# ATM, Serine-protein kinase ATM in Chlorocebus sabaeus

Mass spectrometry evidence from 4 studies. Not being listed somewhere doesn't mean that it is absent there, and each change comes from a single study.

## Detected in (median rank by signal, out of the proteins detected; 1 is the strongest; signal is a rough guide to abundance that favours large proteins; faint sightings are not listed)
• Vero E6 cells (Chlorocebus sabaeus with Severe acute respiratory syndrome coronavirus 2)	no. 1800 of 4400 (3 studies, 1100 to 4100)
• Vero E6 cells	no. 2600 of 5100 (2 studies, 1100 to 4000)

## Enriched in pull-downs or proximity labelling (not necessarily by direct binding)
• anti-GFP pull-downs from transfected COS7 cells | GFP-Rac1 P29S/Q61L pull-down vs GFP alone | quantified only in Rac1 P29S/Q61L (n=3)